CELE_T23F11.2 – Major sperm protein, Caenorhabditis elegans [Q22694]

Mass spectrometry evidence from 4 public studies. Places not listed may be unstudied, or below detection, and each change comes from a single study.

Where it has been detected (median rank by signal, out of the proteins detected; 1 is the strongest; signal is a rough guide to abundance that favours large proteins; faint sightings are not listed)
whole organism	no. 2800 of 5300 (1 study)
whole animal	no. 3600 of 5500 (2 studies, 3300 to 3900)

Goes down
day 6 vs day 0, wild type, in insoluble protein aggregates from Caenorhabditis elegans: 3.5x (n=3)